yidC – Membrane protein insertase YidC, Pseudomonas putida

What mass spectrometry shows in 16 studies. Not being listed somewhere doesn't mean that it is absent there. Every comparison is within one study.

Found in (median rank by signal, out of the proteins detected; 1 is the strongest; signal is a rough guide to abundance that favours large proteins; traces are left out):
cultured cells [#530 of 2000 (16 studies, middle half 450 to 600)]

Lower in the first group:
CRISPRi PP_0813+PP_0814+PP_0815 vs control strain — Pseudomonas putida KT2440 CRISPRi strains engineered for isoprenol production — 1.6-fold (n=3)
CRISPRi PP_0814+PP_0815+PP_1506 vs control strain — Pseudomonas putida KT2440 CRISPRi strains engineered for isoprenol production — 1.6-fold (n=3)